Title: ABCD3 ATP binding cassette subfamily D member 3, Sus scrofa

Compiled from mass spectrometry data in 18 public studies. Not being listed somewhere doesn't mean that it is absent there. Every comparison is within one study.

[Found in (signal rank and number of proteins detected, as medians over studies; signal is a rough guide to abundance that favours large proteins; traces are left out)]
* liver — #520 of 3700 (2 studies, 400 to 640)
* anterior pituitary cells — #820 of 6400 (1 study)
* stomach fundus — #520 of 2400 (1 study)
* duodenum — #640 of 3500 (1 study)
* jejunum — #530 of 1300 (1 study)
* oocytes — #630 of 1700 (1 study)
* kidney — #880 of 3300 (1 study)
* proximal colon — #900 of 3500 (1 study)
* pancreatic ductal organoids — #1500 of 8300 (1 study)
* stomach pylorus — #1100 of 3000 (1 study)
* jejunum — #1300 of 3500 (1 study)
* cecum — #1400 of 3500 (1 study)
* lung — #1900 of 6100 (1 study)
* granulosa cells — #1500 of 3700 (2 studies, 560 to 2400)
* distal colon — #1400 of 3200 (1 study)
* pancreas — #2100 of 6500 (2 studies, 1900 to 2200)
* IPEC-J2 cells (Sus scrofa with Salmonella enterica) — #1200 of 2100 (1 study)
* IPEC-J2 cells — #1400 of 2000 (1 study)
* ileum — #2100 of 3300 (1 study)
* pituitary gland — #3100 of 6400 (1 study)
* cerebral cortex — #2700 of 4600 (1 study)
* caudate nucleus — #2800 of 5100 (1 study)
* endometrium — #3100 of 5100 (1 study)
* lung — #3200 of 4600 (1 study)

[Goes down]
* jejunum of 7-day-old piglets; PEDV infection vs uninfected control: 3.7-fold (n=7)

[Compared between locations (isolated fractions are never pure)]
* gastrointestinal mucus of adult pig; jejunum vs proximal colon: 1.3-fold higher (n=3)